C3H1-type domain-containing protein (TCDM_04471), Trypanosoma cruzi [V5B0W6]

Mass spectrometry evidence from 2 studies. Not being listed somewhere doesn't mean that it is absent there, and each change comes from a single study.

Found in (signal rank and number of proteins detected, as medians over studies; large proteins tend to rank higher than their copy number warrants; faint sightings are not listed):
  cultured cells (Trypanosoma cruzi with Rattus norvegicus) — rank 1300 of 3100 (1 study)
  cultured cells — rank 1600 of 3400 (2 studies, 1500 to 1700)

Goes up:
  metacyclic trypomastigotes vs epimastigotes — Trypanosoma cruzi Sylvio X10 metacyclic trypomastigotes purified from culture vs Trypanosoma cruzi Sylvio X10 epimastigotes from axenic culture — 1.3x (n=4)